Title: Efna1 (Ephrin-A1), Mus musculus

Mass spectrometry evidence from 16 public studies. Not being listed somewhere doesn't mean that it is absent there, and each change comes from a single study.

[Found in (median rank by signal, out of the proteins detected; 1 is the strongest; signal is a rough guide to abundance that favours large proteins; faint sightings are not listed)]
- urine [rank 480 of 1300 (2 studies, 230 to 730)]
- blood plasma [rank 1200 of 2400 (1 study)]
- cerebrospinal fluid [rank 1100 of 1900 (4 studies, 480 to 1200)]
- intestinal epithelial cells [rank 2300 of 7300 (1 study)]
- embryonic fibroblasts [rank 4100 of 8800 (1 study)]

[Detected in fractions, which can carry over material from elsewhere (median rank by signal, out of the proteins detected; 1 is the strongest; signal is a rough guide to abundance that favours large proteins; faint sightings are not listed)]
- 8661 pancreatic cancer cells, culture medium [rank 230 of 2600 (1 study)]
- prostate organoids, culture medium [rank 89 of 310 (1 study)]
- pancreatic cancer cell lines, culture medium [rank 130 of 650 (1 study)]
- pancreatic cancer cells, culture medium [rank 520 of 2800 (1 study)]
- brain endothelial cells, culture medium [rank 590 of 2000 (1 study)]

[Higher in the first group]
- pexidartinib (PLX3397) microglia depletion vs untreated control — cerebrospinal fluid of 3-month-old C57BL/6J mice — 1.6x (n=9)
- C26 tumour-bearing cachexia vs PBS control, both vehicle-treated — liver of adult male CD2F1 mice — 2.8x (n=4)

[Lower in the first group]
- BB94 vs DMSO — conditioned medium of cultured pancreatic cancer cells derived from KPCP mouse tumors — 4x (n=3)
- 24 h 2D culture of primary hepatocytes vs whole liver — primary hepatocytes isolated from liver of adult male C57BL/6NTac mice and 2D-cultured vs liver of adult male C57BL/6NTac mice — 2.6x (n=8)